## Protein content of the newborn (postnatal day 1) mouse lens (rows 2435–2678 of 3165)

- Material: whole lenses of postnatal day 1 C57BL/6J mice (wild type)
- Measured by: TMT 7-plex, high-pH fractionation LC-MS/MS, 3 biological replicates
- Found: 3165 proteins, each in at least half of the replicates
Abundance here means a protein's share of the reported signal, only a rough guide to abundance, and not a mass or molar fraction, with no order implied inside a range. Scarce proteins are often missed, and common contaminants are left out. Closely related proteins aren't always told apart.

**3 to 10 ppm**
- Activating signal cointegrator 1 complex subunit 3 (Ascc3) [E9PZJ8]
- Cilia- and flagella-associated protein 418 (Cfap418) [Q3UJP5]
- Glycogen synthase kinase-3 beta (Gsk3b) [Q9WV60]
- Neurolysin, mitochondrial (Nln) [Q91YP2]
- Nuclear pore complex protein Nup160 (Nup160) [Q9Z0W3]
- OTU domain-containing protein 7B (Otud7b) [B2RUR8]
- Patatin-like phospholipase domain-containing protein 6 (Pnpla6) [Q3TRM4]
- Serine/threonine-protein phosphatase 6 regulatory subunit 1 (Ppp6r1) [Q7TSI3]
- Uncharacterized protein CXorf38 homolog (Q8C5K5)
- Rab3 GTPase-activating protein non-catalytic subunit (Rab3gap2) [Q8BMG7]
- Translocation protein SEC63 homolog (Sec63) [Q8VHE0]
- SAFB-like transcription modulator (Sltm) [Q8CH25]

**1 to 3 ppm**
- Acyl-CoA-binding domain-containing protein 6 (Acbd6) [Q9D061]
- Acyl-coenzyme A thioesterase 2, mitochondrial (Acot2) [Q9QYR9]
- ADP-ribosylhydrolase ARH3 (Adprs) [Q8CG72]
- Alpha-hemoglobin-stabilizing protein (Ahsp) [Q9CY02]
- A-kinase anchor protein 8 (Akap8) [Q9DBR0]
- Ankyrin repeat and LEM domain-containing protein 2 (Ankle2) [Q6P1H6]
- Ankyrin repeat and SAM domain-containing protein 1A (Anks1a) [P59672]
- Adenine nucleotide translocase lysine N-methyltransferase (Antkmt) [Q501J2]
- Adipocyte plasma membrane-associated protein (Apmap) [Q9D7N9]
- Beta-2-glycoprotein 1 (Apoh) [Q01339]
- Amyloid protein-binding protein 2 (Appbp2) [Q9DAX9]
- ADP-ribosylation factor GTPase-activating protein 3 (Arfgap3/Arfgap2) [Q9D8S3]
- Rho GTPase-activating protein 17 (Arhgap17) [Q3UIA2]
- E3 ubiquitin-protein ligase ARIH2 (Arih2) [Q9Z1K6]
- Arf-GAP with SH3 domain, ANK repeat and PH domain-containing protein 1 (Asap1) [Q9QWY8]
- Outer mitochondrial transmembrane helix translocase (Atad1) [Q9D5T0]
- Arginyl-tRNA--protein transferase 1 (Ate1) [Q9Z2A5]
- Ubiquitin-like modifier-activating enzyme ATG7 (Atg7) [Q9D906]
- Atlastin-3 (Atl3) [Q91YH5]
- Transcriptional regulator ATRX (Atrx) [Q61687]
- Tyrosine-protein kinase BAZ1B (Baz1b) [Q9Z277]
- Vesicle transport protein SEC20 (Bnip1) [Q6QD59]
- BCL2/adenovirus E1B 19 kDa protein-interacting protein 3-like (Bnip3l) [Q9Z2F7]
- Serine/threonine-protein kinase B-raf (Braf) [P28028]
- Lys-63-specific deubiquitinase BRCC36 (Brcc3) [P46737]
- Bromodomain-containing protein 3 (Brd3) [Q8K2F0]
- Bromodomain-containing protein 4 (Brd4/Brd2/Brd3) [Q9ESU6]
- Carnosine N-methyltransferase (Carnmt1) [Q80UY1]
- 3-oxoacyl-[acyl-carrier-protein] reductase (Cbr4) [Q91VT4]
- Coiled-coil domain-containing protein 85C (Ccdc85c) [E9Q6B2]
- CD2 antigen cytoplasmic tail-binding protein 2 (Cd2bp2) [Q9CWK3]
- CDP-diacylglycerol--inositol 3-phosphatidyltransferase (Cdipt) [Q8VDP6]
- Ceramide transfer protein (Cert1) [Q9EQG9]
- Cingulin-like protein 1 (Cgnl1) [Q6AW69]
- Probable cytosolic iron-sulfur protein assembly protein CIAO1 (Ciao1) [Q99KN2]
- Chloride intracellular channel protein 5 (Clic5) [Q8BXK9]
- Protein canopy homolog 4 (Cnpy4) [Q8BQ47]
- Conserved oligomeric Golgi complex subunit 2 (Cog2) [Q921L5]
- COP9 signalosome complex subunit 7b (Cops7b) [Q8BV13]
- NADPH-dependent 3-demethoxyubiquinone 3-hydroxylase, mitochondrial (Coq7) [P97478]
- Copine-7 (Cpne7) [Q0VE82]
- Cleavage and polyadenylation specificity factor subunit 2 (Cpsf2) [O35218]
- Cytokine receptor-like factor 3 (Crlf3) [Q9Z2L7]
- Dihydropyrimidinase-related protein 1 (Crmp1/Dpysl3) [P97427]
- Quinone oxidoreductase-like protein 1 (Cryzl1) [Q921W4]
- Cysteine and glycine-rich protein 2 (Csrp2) [P97314]
- Cytochrome b5 type B (Cyb5b) [Q9CQX2]
- Leydig cell tumor 10 kDa protein homolog (D8Ertd738e) [Q8R1F0]
- Probable ATP-dependent RNA helicase DDX20 (Ddx20) [Q9JJY4]
- Trans-1,2-dihydrobenzene-1,2-diol dehydrogenase (Dhdh) [Q9DBB8]
- ATP-dependent RNA helicase DHX30 (Dhx30) [Q99PU8]
- DnaJ homolog subfamily B member 12 (Dnajb12) [Q9QYI4]
- DnaJ homolog subfamily C member 9 (Dnajc9) [Q91WN1]
- Deoxyribonuclease-2-beta (Dnase2b) [Q9QY48]
- DNA (cytosine-5)-methyltransferase 1 (Dnmt1) [P13864]
- Deoxyhypusine hydroxylase (Dohh) [Q99LN9]
- Dihydropyrimidinase-related protein 4 (Dpysl4) [O35098]
- Enoyl-CoA delta isomerase 2 (Eci2) [Q9WUR2]
- EEF1A lysine methyltransferase 1 (Eef1akmt1) [Q9CY45]
- ER membrane protein complex subunit 1 (Emc1) [Q8C7X2]
- Enolase-phosphatase E1 (Enoph1) [Q8BGB7]
- Band 4.1-like protein 1 (Epb41l1) [Q9Z2H5]
- Epoxide hydrolase 1 (Ephx1) [Q9D379]
- Bifunctional epoxide hydrolase 2 (Ephx2) [P34914]
- EPM2A-interacting protein 1 (Epm2aip1) [Q8VEH5]
- Endoplasmic reticulum-Golgi intermediate compartment protein 3 (Ergic3) [Q9CQE7]
- Exocyst complex component 5 (Exoc5) [Q3TPX4]
- Exosome complex component RRP4 (Exosc2) [Q8VBV3]
- Exosome complex exonuclease RRP42 (Exosc7) [Q9D0M0]
- Fas apoptotic inhibitory molecule 1 (Faim) [Q9WUD8]
- Fibrinogen gamma chain (Fgg) [Q8VCM7]
- Fragile X messenger ribonucleoprotein 1 (Fmr1) [P35922]
- Fibronectin type III and SPRY domain-containing protein 1 (Fsd1) [Q7TPM6]
- FSD1-like protein (Fsd1l) [Q8BYN5]
- FUN14 domain-containing protein 2 (Fundc2) [Q9D6K8]
- N-acetylgalactosamine kinase (Galk2) [Q68FH4]
- GTPase-activating protein and VPS9 domain-containing protein 1 (Gapvd1) [Q6PAR5]
- Growth hormone-inducible transmembrane protein (Ghitm) [Q91VC9]
- GRB10-interacting GYF protein 2 (Gigyf2) [Q6Y7W8]
- Ganglioside GM2 activator (Gm2a) [Q60648]
- Mannose-1-phosphate guanylyltransferase regulatory subunit alpha (Gmppa) [Q922H4]
- Guanine nucleotide-binding protein G(q) subunit alpha (Gnaq) [P21279]
- Golgi SNAP receptor complex member 2 (Gosr2) [O35166]
- Glutathione peroxidase 7 (Gpx7) [Q99LJ6]
- General transcription factor 3C polypeptide 1 (Gtf3c1) [Q8K284]
- Glycogen [starch] synthase, muscle (Gys1) [Q9Z1E4]
- Histone deacetylase 2 (Hdac2) [P70288]
- Methyltransferase HEMK2 (Hemk2) [Q6SKR2]
- Histone H2A type 1-F (Hist1h2af) [Q8CGP5]
- High mobility group nucleosome-binding domain-containing protein 5 (Hmgn5) [Q9JL35]
- Intraflagellar transport protein 25 homolog (Ift25) [Q9D6H2]
- Protein Red (Ik) [Q9Z1M8]
- Integrator complex subunit 7 (Ints7) [Q7TQK1]
- IQ motif and SEC7 domain-containing protein 1 (Iqsec1) [Q8R0S2]
- Isochorismatase domain-containing protein 2A (Isoc2a) [P85094]
- Protein jagunal homolog 1 (Jagn1) [Q5XKN4]
- Bifunctional arginine demethylase and lysyl-hydroxylase JMJD6 (Jmjd6) [Q9ERI5]
- BTB/POZ domain-containing protein KCTD5 (Kctd5) [Q8VC57]
- LIM domain-containing protein 2 (Limd2) [Q8BGB5]
- Lamin-B2 (Lmnb2) [P21619]
- Lysophosphatidylcholine acyltransferase 1 (Lpcat1) [Q3TFD2]
- Leucine-rich repeat-containing protein 57 (Lrrc57) [Q9D1G5]
- Methyl-CpG-binding domain protein 3 (Mbd3) [Q9Z2D8]
- Methylcrotonoyl-CoA carboxylase subunit alpha, mitochondrial (Mccc1) [Q99MR8]
- Methylcrotonoyl-CoA carboxylase beta chain, mitochondrial (Mccc2) [Q3ULD5]
- Mediator of RNA polymerase II transcription subunit 4 (Med4) [Q9CQA5]
- Microfibrillar-associated protein 1B (Mfap1b) [C0HKD9]
- Lactadherin (Mfge8) [P21956]
- Mitofusin-1 (Mfn1) [Q811U4]
- Muskelin (Mkln1) [O89050]
- Mitochondrial pyruvate carrier 2 (Mpc2) [Q9D023]
- MORF4 family-associated protein 1 (Mrfap1) [Q9CQL7]
- Large ribosomal subunit protein uL13m (Mrpl13) [Q9D1P0]
- Small ribosomal subunit protein mS23 (Mrps23) [Q8VE22]
- Major vault protein (Mvp) [Q9EQK5]
- Condensin complex subunit 1 (Ncapd2) [Q8K2Z4]
- Acyl carrier protein, mitochondrial (Ndufab1) [Q9CR21]
- NADH dehydrogenase [ubiquinone] 1 beta subcomplex subunit 10 (Ndufb10) [Q9DCS9]
- Negative elongation factor D (Nelfcd) [Q922L6]
- Ephexin-1 (Ngef) [Q8CHT1]
- Protein Niban 2 (Niban2) [Q8R1F1]
- 60S ribosome subunit biogenesis protein NIP7 homolog (Nip7) [Q9CXK8]
- Protein NipSnap homolog 1 (Nipsnap1) [O55125]
- NAD(P) transhydrogenase, mitochondrial (Nnt) [Q61941]
- Nucleoplasmin-3 (Npm3) [Q9CPP0]
- NudC domain-containing protein 1 (Nudcd1) [Q6PIP5]
- NudC domain-containing protein 3 (Nudcd3) [Q8R1N4]
- Uridine diphosphate glucose pyrophosphatase NUDT22 (Nudt22) [Q9DD16]
- Obscurin-like protein 1 (Obsl1) [D3YYU8]
- Ubiquitin thioesterase otulin (Otulin) [Q3UCV8]
- Prolyl 3-hydroxylase 2 (P3h2) [Q8CG71]
- RNA polymerase II-associated factor 1 homolog (Paf1) [Q8K2T8]
- Poly(A) polymerase alpha (Papola) [Q61183]
- Phosducin-like protein 3 (Pdcl3) [Q8BVF2]
- Pyroglutamyl-peptidase 1 (Pgpep1) [Q9ESW8]
- Pituitary homeobox 3 (Pitx3) [O35160]
- Putative phospholipase B-like 2 (Plbd2) [Q3TCN2]
- 1-phosphatidylinositol 4,5-bisphosphate phosphodiesterase beta-1 (Plcb1) [Q9Z1B3]
- Bifunctional polynucleotide phosphatase/kinase (Pnkp) [Q9JLV6]
- Pinin (Pnn) [O35691]
- GDP-fucose protein O-fucosyltransferase 1 (Pofut1) [Q91ZW2]
- GDP-fucose protein O-fucosyltransferase 2 (Pofut2) [Q8VHI3]
- Polymerase delta-interacting protein 3 (Poldip3) [Q8BG81]
- DNA-directed RNA polymerases I, II, and III subunit RPABC1 (Polr2e) [Q80UW8]
- Liprin-beta-1 (Ppfibp1) [Q8C8U0]
- Nuclear inhibitor of protein phosphatase 1 (Ppp1r8) [Q8R3G1]
- Serine/threonine-protein phosphatase 4 catalytic subunit (Ppp4c) [P97470]
- Serine/threonine-protein phosphatase 4 regulatory subunit 1 (Ppp4r1) [Q8K2V1]
- 5'-AMP-activated protein kinase catalytic subunit alpha-2 (Prkaa2) [Q8BRK8]
- 5'-AMP-activated protein kinase subunit gamma-1 (Prkag1) [O54950]
- Protein arginine N-methyltransferase 7 (Prmt7) [Q922X9]
- Serine/threonine-protein kinase PRP4 homolog (Prp4k) [Q61136]
- U4/U6 small nuclear ribonucleoprotein Prp3 (Prpf3) [Q922U1]
- U4/U6 small nuclear ribonucleoprotein Prp4 (Prpf4) [Q9DAW6]
- Prostaglandin E synthase 2 (Ptges2) [Q8BWM0]
- Focal adhesion kinase 1 (Ptk2) [P34152]
- Receptor-type tyrosine-protein phosphatase F (Ptprf) [A2A8L5]
- Putative peptidyl-tRNA hydrolase PTRHD1 (Ptrhd1) [D3Z4S3]
- Partner of Y14 and mago (Pym1) [Q8CHP5]
- Uncharacterized protein C1orf198 homolog (Q8C3W1)
- Ras-related protein Rab-4B (Rab4b) [Q91ZR1]
- Rab GTPase-activating protein 1 (Rabgap1) [A2AWA9]
- Ras-related protein Rap-1A (Rap1a) [P62835]
- Ras-related protein Rap-2b (Rap2b) [P61226]
- Ras-related protein Rap-2c (Rap2c/Rap2b/Rap2a) [Q8BU31]
- Pre-mRNA-splicing factor RBM22 (Rbm22) [Q8BHS3]
- Reticulophagy regulator 3 (Retreg3) [Q9CQV4]
- Replication factor C subunit 4 (Rfc4) [Q99J62]
- RUN and FYVE domain-containing protein 1 (Rufy1) [Q8BIJ7]
- Deoxynucleoside triphosphate triphosphohydrolase SAMHD1 (Samhd1) [Q60710]
- Secernin-3 (Scrn3) [Q3TMH2]
- Succinate dehydrogenase cytochrome b560 subunit, mitochondrial (Sdhc) [Q9CZB0]
- Corticosteroid-binding globulin (Serpina6) [Q06770]
- Splicing factor 3B subunit 4 (Sf3b4) [Q8QZY9]
- Solute carrier family 12 member 2 (Slc12a2) [P55012]
- Monocarboxylate transporter 1 (Slc16a1) [P53986]
- Tricarboxylate transport protein, mitochondrial (Slc25a1) [Q8JZU2]
- Sarcolemmal membrane-associated protein (Slmap) [Q3URD3]
- Mothers against decapentaplegic homolog 4 (Smad4) [P97471]
- SWI/SNF complex subunit SMARCC2 (Smarcc2) [Q6PDG5]
- SWI/SNF-related matrix-associated actin-dependent regulator of chromatin subfamily D member 1 (Smarcd1) [Q61466]
- N-lysine methyltransferase SMYD2 (Smyd2) [Q8R5A0]
- Small nuclear ribonucleoprotein F (Snrpf) [P62307]
- Sequestosome-1 (Sqstm1) [Q64337]
- Signal recognition particle 19 kDa protein (Srp19) [Q9D7A6]
- SRSF protein kinase 2 (Srpk2) [O54781]
- FACT complex subunit SSRP1 (Ssrp1) [Q08943]
- Double-stranded RNA-binding protein Staufen homolog 1 (Stau1) [Q9Z108]
- Serine/threonine-protein kinase 24 (Stk24) [Q99KH8]
- Serine/threonine-protein kinase 3 (Stk3) [Q9JI10]
- Striatin (Strn) [O55106]
- Inactive C-alpha-formylglycine-generating enzyme 2 (Sumf2) [Q8BPG6]
- Synapse-associated protein 1 (Syap1) [Q9D5V6]
- Synergin gamma (Synrg) [Q5SV85]
- TGF-beta-activated kinase 1 and MAP3K7-binding protein 1 (Tab1) [Q8CF89]
- Tax1-binding protein 1 homolog (Tax1bp1) [Q3UKC1]
- TBC1 domain family member 9B (Tbc1d9b) [Q5SVR0]
- FAST kinase domain-containing protein 4 (Tbrg4) [Q91YM4]
- Telomere length regulation protein TEL2 homolog (Telo2) [Q9DC40]
- Calcium load-activated calcium channel (Tmco1) [Q921L3]
- Transmembrane protein 223 (Tmem223) [Q9CQE2]
- Transmembrane protein 87A (Tmem87a) [Q8BXN9]
- TOM1-like protein 1 (Tom1l1) [Q923U0]
- EKC/KEOPS complex subunit Tp53rkb (Tp53rkb) [Q99PW4]
- Tetratricopeptide repeat protein 5 (Ttc5) [Q99LG4]
- Alpha-taxilin (Txlna) [Q6PAM1]
- Ubiquitin-conjugating enzyme E2 G1 (Ube2g1) [P62254]
- Ubiquitin-conjugating enzyme E2 Q1 (Ube2q1) [Q7TSS2]
- Ubiquitin-conjugating enzyme E2 R2 (Ube2r2) [Q6ZWZ2]
- Vesicle transport protein USE1 (Use1) [Q9CQ56]
- Ubiquitin carboxyl-terminal hydrolase 11 (Usp11) [Q99K46]
- Ubiquitin carboxyl-terminal hydrolase 19 (Usp19) [Q3UJD6]
- Ubiquitin carboxyl-terminal hydrolase 39 (Usp39) [Q3TIX9]
- Deubiquitinating protein VCPIP1 (Vcpip1) [Q8CDG3]
- Vacuolar ATPase assembly protein VMA22 (Vma22) [Q8VE99]
- Vacuolar protein sorting-associated protein 18 homolog (Vps18) [Q8R307]
- VPS35 endosomal protein-sorting factor-like (Vps35l) [Q8BWQ6]
- Vacuolar protein sorting-associated protein 53 homolog (Vps53) [Q8CCB4]
- WASH complex subunit 1 (Washc1) [Q8VDD8]
- WD repeat-containing protein 11 (Wdr11) [Q8K1X1]
- Ribosome biogenesis protein WDR12 (Wdr12) [Q9JJA4]
- tRNA (34-2'-O)-methyltransferase regulator WDR6 (Wdr6) [Q99ME2]
- Exportin-4 (Xpo4) [Q9ESJ0]
- X-ray repair cross-complementing protein 5 (Xrcc5) [P27641]
- Tyrosine-protein kinase Yes (Yes1/Src) [Q04736]
- Protein YIPF5 (Yipf5) [Q9EQQ2]
- YTH domain-containing family protein 2 (Ythdf2/Ythdf3) [Q91YT7]
- Transcriptional repressor protein YY1 (Yy1) [Q00899]
- Zinc finger CCCH domain-containing protein 11A (Zc3h11a) [Q6NZF1]
- Zinc finger protein 512 (Znf512) [Q69Z99]
- Zinc-regulated GTPase metalloprotein activator 1 (Zng1) [Q8VEH6]
- Centromere/kinetochore protein zw10 homolog (Zw10) [O54692]